**C4B63_21g106 FLA1-binding protein, Trypanosoma cruzi**

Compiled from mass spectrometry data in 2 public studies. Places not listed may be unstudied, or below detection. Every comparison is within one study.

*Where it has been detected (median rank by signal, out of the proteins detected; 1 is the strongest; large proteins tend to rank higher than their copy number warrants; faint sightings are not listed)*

* cultured cells (Trypanosoma cruzi with Rattus norvegicus)	#840 of 3100 (1 study)
* trypomastigotes	#800 of 2300 (1 study)
* cultured cells	#1300 of 3200 (1 study)

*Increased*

* Trypanosoma cruzi Sylvio X10 metacyclic trypomastigotes purified from culture vs Trypanosoma cruzi Sylvio X10 epimastigotes from axenic culture | metacyclic trypomastigotes vs epimastigotes | 2-fold (n=4)
* Trypanosoma cruzi Sylvio X10 amastigotes purified from infected H9-C2 cardiomyocyte cultures vs Trypanosoma cruzi Sylvio X10 epimastigotes from axenic culture | amastigotes vs epimastigotes | 1.8-fold (n=4)
* Trypanosoma cruzi Sylvio X10 cell culture-derived trypomastigotes from infected H9-C2 cardiomyocyte cultures vs Trypanosoma cruzi Sylvio X10 epimastigotes from axenic culture | cell-derived trypomastigotes vs epimastigotes | 1.7-fold (n=4)